== Homo sapiens REEP6 (Receptor expression-enhancing protein 6) [Q96HR9] (entries 1 to 172 of 345) ==

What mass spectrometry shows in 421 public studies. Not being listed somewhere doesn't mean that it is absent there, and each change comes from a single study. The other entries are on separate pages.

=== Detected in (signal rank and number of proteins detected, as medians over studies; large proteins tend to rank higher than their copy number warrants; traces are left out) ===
• jejunal enterocytes; rank 57 of 6200 (1 study)
• hepatic progenitor cells; rank 55 of 3400 (1 study)
• jejunal mucosa; rank 86 of 6400 (1 study)
• induced hepatocytes; rank 120 of 5900 (1 study)
• hepatocyte-like cells; rank 100 of 3300 (1 study)
• duodenum; rank 140 of 1500 (1 study)
• primary hepatocytes; rank 260 of 4900 (3 studies, 140 to 490)
• small intestine epithelium; rank 140 of 890 (1 study)
• hepatocytes; rank 270 of 3500 (7 studies, 130 to 710)
• MUTZ-3 cells; rank 320 of 4200 (1 study)
• kidney tubules; rank 440 of 5000 (1 study)
• liver; rank 440 of 4700 (20 studies, middle half 330 to 700)
• SW1463 cells; rank 690 of 8600 (1 study)
• hepatocyte spheroids; rank 450 of 3200 (3 studies, 170 to 500)
• jejunal enteroids; rank 660 of 6700 (1 study)
• intestine; rank 370 of 2200 (1 study)
• intestinal organoid monolayers (Homo sapiens with microbial community); rank 680 of 6300 (1 study)
• H460 cells; rank 780 of 6500 (1 study)
• granulosa cells; rank 640 of 4000 (4 studies, 130 to 1600)
• liver spheroids; rank 630 of 3700 (2 studies, 500 to 770)
• sperm; rank 610 of 3300 (8 studies, middle half 370 to 780)
• adrenal gland; rank 870 of 6300 (3 studies, 820 to 1400)
• terminal ileum; rank 500 of 1500 (1 study)
• prostate tumor orthograft (Homo sapiens with Mus musculus); rank 660 of 2700 (1 study)
• HepaRG cells; rank 620 of 2200 (3 studies, 510 to 850)
• breast tumor; rank 1000 of 4900 (3 studies, 840 to 2600)
• HEL cells; rank 1100 of 5500 (1 study)
• exocrine pancreas; rank 1200 of 5800 (2 studies, 1000 to 1400)
• liver microtissues; rank 560 of 1300 (1 study)
• C3A cells; rank 980 of 3400 (1 study)
• T47D cells; rank 1200 of 4600 (6 studies, 550 to 3100)
• Caco-2 cells; rank 1400 of 4900 (6 studies, 340 to 2800)
• ABC-1 cells; rank 1200 of 3300 (1 study)
• pancreas; rank 1600 of 6200 (3 studies, 1500 to 2700)
• induced neurons; rank 1800 of 7600 (3 studies, 1500 to 6500)
• ileum; rank 1300 of 3500 (1 study)
• pancreatic duct-like organoids; rank 1600 of 5200 (2 studies, 400 to 2800)
• HCT-15 cells; rank 1700 of 5900 (2 studies, 1200 to 2200)
• enteroids; rank 1800 of 6300 (1 study)
• MCF-7 cells; rank 1800 of 6400 (19 studies, middle half 1500 to 3100)
• anterior lens capsule; rank 1700 of 5500 (1 study)
• iPSC-derived cardiomyocytes; rank 1800 of 6300 (4 studies, 1200 to 4400)
• hESC-derived organoids; rank 2000 of 7200 (1 study)
• intestinal epithelial cell monolayers; rank 1800 of 5500 (1 study)
• testis; rank 1500 of 3900 (2 studies, 880 to 2200)
• germinal vesicle oocytes; rank 1900 of 6000 (1 study)
• HepG2 cells; rank 2000 of 6400 (18 studies, middle half 1300 to 2400)
• metastatic tumor; rank 1100 of 2100 (1 study)
• H441 cells; rank 2200 of 7600 (3 studies, 1400 to 3100)
• HCT116 cells; rank 2000 of 6000 (23 studies, middle half 1300 to 2800)
• Huh7 cells; rank 2300 of 7400 (9 studies, middle half 1800 to 2700)
• liver metastasis; rank 2200 of 7000 (1 study)
• brain organoids (Homo sapiens with Oropouche virus); rank 1900 of 5200 (1 study)
• HepAD38 cells; rank 1800 of 4400 (1 study)
• 2-cell embryo; rank 2100 of 6100 (1 study)
• Huh7 cells (Homo sapiens with Severe acute respiratory syndrome coronavirus 2); rank 2400 of 7600 (1 study)
• semen; rank 1200 of 1800 (1 study)
• K562 cells; rank 2200 of 6000 (18 studies, middle half 1300 to 3000)
• kidney; rank 1600 of 3200 (5 studies, 600 to 2100)
• thoracic aorta; rank 2400 of 6800 (1 study)
• kidney cortex; rank 2000 of 4600 (2 studies, 1700 to 2300)
• Caco-2 cells (Homo sapiens with Severe acute respiratory syndrome coronavirus 2); rank 2100 of 5200 (3 studies, 1200 to 2800)
• VL-17A cells; rank 2300 of 6100 (1 study)
• LNCaP cells; rank 2400 of 6000 (7 studies, 1400 to 4700)
• lung; rank 2500 of 6700 (2 studies, 990 to 4000)
• CaOV3 cells; rank 2200 of 5000 (1 study)
• Huh7 cells (Homo sapiens with MERS coronavirus); rank 2600 of 6900 (1 study)
• PC-3 cells; rank 2700 of 7500 (5 studies, 1800 to 5300)
• myocardium; rank 2400 of 6000 (1 study)
• NBL-S cells; rank 2000 of 3900 (1 study)
• NCI-H23 cells; rank 2500 of 6100 (2 studies, 2400 to 2600)
• Huh7 cells (Homo sapiens with SARS coronavirus); rank 2600 of 6500 (1 study)
• patient-derived tumoroids; rank 2600 of 6600 (1 study)
• HEL92.1.7 cells; rank 2500 of 5800 (1 study)
• iPSC-derived dopaminergic neurons; rank 3100 of 8800 (1 study)
• NCI-H929 cells; rank 3100 of 8500 (1 study)
• temporal cortex; rank 2500 of 5300 (1 study)
• honeycomb cyst airway; rank 2000 of 3500 (1 study)
• mammary xenograft tumor (Homo sapiens with Mus musculus); rank 3100 of 8100 (1 study)
• iPSC-derived cardioids; rank 2300 of 4600 (1 study)
• A549 cells (Homo sapiens with Influenza A virus); rank 3200 of 8800 (2 studies, 1100 to 5300)
• NCI-H1975 cells; rank 3100 of 7900 (1 study)
• lung tumor; rank 2900 of 6800 (2 studies, 2800 to 2900)
• prostate cancer cells; rank 2600 of 5500 (2 studies, 350 to 4800)
• OE19 cells; rank 2000 of 3200 (1 study)
• pancreatic cancer cell lines; rank 2100 of 3500 (1 study)
• nasal epithelium ALI culture (Homo sapiens with Severe acute respiratory syndrome coronavirus 2); rank 2300 of 4300 (1 study)
• nasal epithelium ALI culture; rank 2300 of 4300 (1 study)
• OCI-AML5 cells; rank 2700 of 5900 (1 study)
• Calu-3 cells; rank 3100 of 7400 (2 studies, 3000 to 3100)
• colorectal adenoma; rank 2600 of 5200 (2 studies, 2200 to 3000)
• Huh7 xenograft tumor (Homo sapiens with Mus musculus); rank 2400 of 4400 (1 study)
• MV4-11 cells; rank 3000 of 7000 (4 studies, 1800 to 4900)
• blood; rank 2100 of 3400 (1 study)
• DLD-1 cells; rank 3400 of 8900 (3 studies, 2200 to 5400)
• HT-29 cells; rank 3200 of 7500 (5 studies, 710 to 4300)
• differentiated neural progenitor cells; rank 2800 of 5900 (1 study)
• A2780 cells; rank 3200 of 7300 (3 studies, 2300 to 4400)
• LNCaP AI cells; rank 3000 of 6700 (1 study)
• Ewing sarcoma xenograft tumors (Homo sapiens with Mus musculus); rank 2800 of 5600 (1 study)
• iPSC-derived midbrain dopaminergic neurons; rank 3100 of 6800 (2 studies, 2200 to 3900)
• iPSC-derived retinal pigment epithelium; rank 3300 of 7600 (1 study)
• cultured adipocytes; rank 2900 of 6000 (1 study)
• BT-20 cells; rank 3000 of 6000 (2 studies, 1100 to 4900)
• bile duct; rank 2600 of 4600 (1 study)
• Calu-3 cells (Homo sapiens with Severe acute respiratory syndrome coronavirus 2); rank 3300 of 7400 (4 studies, 2700 to 5000)
• NT2-D1 cells; rank 2700 of 4800 (1 study)
• U2OS cells; rank 3300 of 7200 (6 studies, 2600 to 6300)
• retinal pigment epithelium; rank 3300 of 7100 (1 study)
• HPAF-II cells; rank 2700 of 4900 (1 study)
• HCC1937 cells; rank 2500 of 4100 (1 study)
• colon organoids; rank 2700 of 4800 (2 studies, 1500 to 4000)
• cerebellum; rank 2300 of 3400 (2 studies, 2000 to 2600)
• metastatic pancreatic ductal adenocarcinoma tumor; rank 3300 of 7000 (1 study)
• MOLM-13 cells; rank 3500 of 7600 (2 studies, 2600 to 4300)
• pancreatic islets; rank 3300 of 6900 (1 study)
• LS180 cells; rank 4200 of 11000 (1 study)
• bone marrow plasma cells; rank 3100 of 5900 (1 study)
• subcutaneous adipose tissue; rank 2800 of 4800 (2 studies, 2300 to 3300)
• HAP1 cells; rank 3400 of 7100 (9 studies, middle half 3300 to 3800)
• DU145 cells; rank 3200 of 6200 (2 studies, 2700 to 3800)
• choroid plexus organoids; rank 3300 of 6300 (1 study)
• CA1 region of hippocampus; rank 3000 of 5300 (1 study)
• iPSC-derived cardiac cells; rank 3400 of 6800 (1 study)
• occipital cortex; rank 2500 of 3800 (1 study)
• hippocampus; rank 3000 of 5300 (1 study)
• SW480 cells; rank 3600 of 7500 (4 studies, 1900 to 4600)
• embryoid bodies; rank 3600 of 7200 (1 study)
• PSN1 cells; rank 4000 of 8900 (1 study)
• NCI-H2030 cells; rank 3400 of 6200 (1 study)
• breast; rank 3500 of 6600 (2 studies, 3300 to 3700)
• melanoma; rank 3400 of 6100 (2 studies, 3000 to 3700)
• heart left ventricle; rank 3600 of 6800 (2 studies, 3400 to 3700)
• AML cells; rank 3500 of 6600 (1 study)
• A431 cells; rank 3900 of 8000 (2 studies, 3200 to 4600)
• MIA PaCa-2 cells; rank 3700 of 6900 (4 studies, 3100 to 3900)
• HEK293T cells; rank 3600 of 6800 (10 studies, middle half 3000 to 4500)
• gastric cancer cell lines; rank 3800 of 7500 (1 study)
• prostate cancer organoids; rank 3700 of 7100 (1 study)
• iPSC-derived astrocytes; rank 3700 of 6800 (3 studies, 3500 to 4700)
• KYSE-270 cells; rank 4100 of 8300 (1 study)
• SH-SY5Y cells; rank 4100 of 8000 (4 studies, 2400 to 5200)
• ML-2 cells; rank 3500 of 5800 (1 study)
• BT-474 cells; rank 4100 of 8000 (2 studies, 3700 to 4500)
• placenta barrier model; rank 3900 of 7200 (1 study)
• cancer cell lines; rank 3800 of 6900 (2 studies, 3000 to 4700)
• 22Rv1 cells; rank 3500 of 5800 (2 studies, 2900 to 4200)
• A673 cells; rank 3600 of 5900 (2 studies, 3600 to 3700)
• Jurkat cells; rank 4100 of 7500 (3 studies, 3900 to 4200)
• OV231 cells; rank 4000 of 7200 (1 study)
• BE(2)-C cells; rank 4100 of 7400 (1 study)
• H1299 cells; rank 4100 of 7500 (2 studies, 3100 to 5200)
• LS1034 cells; rank 4200 of 7900 (1 study)
• craniopharyngioma; rank 3500 of 5300 (1 study)
• SK-N-BE(2) cells; rank 4200 of 7600 (1 study)
• Capan-2 cells; rank 3400 of 4900 (1 study)
• Hep3B2.1-7 cells; rank 3900 of 6600 (1 study)
• SK-MEL-2 cells; rank 4400 of 8000 (1 study)
• AGS cells; rank 3500 of 5300 (3 studies, 1800 to 3700)
• proximal tubular epithelial cells; rank 3900 of 6400 (1 study)
• Mono-Mac-6 cells; rank 3800 of 6000 (1 study)
• PL-21 cells; rank 3700 of 5700 (1 study)
• MCF7 and T47D cells; rank 4200 of 7400 (1 study)
• LPS141 cells; rank 4000 of 6600 (1 study)
• pancreatic tumor; rank 4500 of 8200 (2 studies, 4400 to 4600)
• RKO cells; rank 4200 of 7300 (1 study)
• LS174T cells; rank 3900 of 6000 (1 study)
• SKM-1 cells; rank 3900 of 6000 (1 study)
• MDA-MB-231 cells; rank 4900 of 9300 (5 studies, 3300 to 6500)
• induced pluripotent stem cells; rank 4500 of 7800 (7 studies, 2800 to 5900)
• colon cancer cells; rank 4000 of 6100 (1 study)
• trophectoderm-like cells; rank 4800 of 8600 (1 study)